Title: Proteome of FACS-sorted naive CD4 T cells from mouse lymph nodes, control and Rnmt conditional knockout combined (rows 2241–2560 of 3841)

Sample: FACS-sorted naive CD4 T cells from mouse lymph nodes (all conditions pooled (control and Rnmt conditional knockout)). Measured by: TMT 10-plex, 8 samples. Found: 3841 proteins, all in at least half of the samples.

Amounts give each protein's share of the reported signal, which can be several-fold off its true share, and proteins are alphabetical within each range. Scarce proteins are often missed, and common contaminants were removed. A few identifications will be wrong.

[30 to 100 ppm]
Abhd16a
Acap2
Acat2
Acsl4
Actr8
Acy1
Adam10
Adgre5
Agfg2
Aip
Akt1
Ampd3
Ankrd13a
Anks1a
Anp32e
Arih1
Arpc1a
Ascc3
Atp1b1
Atp2b1
Atp5mf
Bag1
Bccip
Bckdha
Brd9
Brms1
Cab39
Cbx8
Ccdc137
Ccdc51
Ccdc93
Ccs
Cd1d1/Cd1d2
Cd2ap
Cd2bp2
Cd55
Cdan1
Cggbp1
Chd9
Chmp1a
Cic
Clcc1
Cntrl
Cntrob
Cops6
Coq6
Crkl
Cryzl1
Ctu1
Ctu2
Cwc25
Daxx
Dbr1
Dcaf13
Dennd4c
Dglucy
Dhrs1
Dhrs7
Diaph2
Dnajb1
Dnttip1
Dop1b
Drg2
Edf1
Eefsec
Egln1
Eif2b5
Eif3h
Emd
Eri1
Ethe1
Exoc2
Exoc5
Ezh2
Fadd
Ferry3
Fli1
Fth1
Gabpa
Gabpb2
Gatb
Gcc2
Gdpgp1
Gfm2
Glod4
Gls
Gmfb
Gmppa
Gmpr2
Gnpat
Gpr183
Gramd4
Gtf2h3
H6pd
Hars2
Hccs
Hmgcl
Hsdl1
Hsf1
Htra2
Iah1
Ibtk
Idua
Ikzf3
Il2rg
Ing4
Inpp4a
Ints6
Isca2
Isg20l2
Itprip
Kat7
Kcmf1
Keap1
Kif3b/Kif3c
Kin
Klf3
Kmt2d
Kmt2e
Kri1
Lactb2
Larp1
Lrch3
Max
Mbd2
Mcrs1
Med16
Metap2
Mettl1
Mettl16
Mfn2
Mier1
Mocs3
Morc2a
Mrpl13
Mrpl45
Mrpl46
Mrpl9
Mrps21
Mrps7
Mta1
Naa30
Nabp1
Nbeal2
Nbn
Ncoa3
Ncor2
Ndufa13
Nedd4l
Neil1
Nek7
Nelfcd
Nfkb2
Nfx1
Nkrf
Nmt1
Nol8
Nr3c1
Nrde2
Nsun5
Nt5dc1
Nudt14
Nufip2
Nup35
Nup37
Oga
Ogg1
Osbp
Osbpl9
Pag1
Parg
Pars2
Pcm1
Pcyt1a/Pcyt1b
Pde2a
Pdlim4
Pdpr
Pdxp
Phc2
Pik3cg
Pikfyve
Pisd
Pkp1
Plekho2
Pnpo
Polr1a
Polr1b
Ppa2
Prdx5
Psmb7
Psmd14
Ptcd3
Ptpn12
Pycr3
UPF0688 protein C1orf174 homolog (Q80WR5)
Rab24
Rab37
Rab3gap2
Rab9a
Ralbp1
Ralgapb
Ranbp10
Rbm19
Rcn2
Rdh14
Recql
Relb
Retreg3
Rfc4
Rhof
Rif1
Ring1
Riok2
Rnasel
Rnf2
Rnmt
Rnpep
Rock2
rp9
Rpl21
Rpl22l1
Rps6ka5
Rps6kb2
Rpusd2
Rrad
Rrp1
Rrp36
Rrp7a
Rufy1
Runx3
Saraf
Scamp2
Sde2
Selenoo
Sfxn2
Shmt1
Sin3b
Slain1
Slc30a7
Slc39a11
Slc7a5
Slmap
Smarcd1
Smc2
Smg8
Smpd2
Smyd5
Snx12
Spice1
Sppl2a
Sptlc1
Sqor
Srm
Srpk2
Stap1
Stk39
Stx12
Stx5
Stx6
Sugt1
Suz12
Taf1
Taf6
Tapt1
Tbc1d9b
Tbcc
Tbce
Tbl1xr1
Tbl2
Tdrp
Thap12
Thoc7
Thumpd2
Tlk1/Tlk2
Tmem245
Tmem63a
Tmx4
Tnks1bp1
Tnpo3
Tprg1l
Tprkb
Trabd
Trappc12
Trappc3
Trim26
Trim33
Trmt11
Trmt5
Trmt61a
Trpv2
Tsg101
Ttc4
Uba5
Ublcp1
Ubr2
Ubr5
Unc119b
Unk
Usf1
Usf2
Usp48
Uvrag
Vars2
Vkorc1
Vps13c
Vps33a
Vps39
Vwa5a
Vwa8
Washc2
Wdr75
Xpc
Xpo4
Ykt6
Ythdc2
Zc3h4
Zfp91
Zgpat
Znf148
Znf652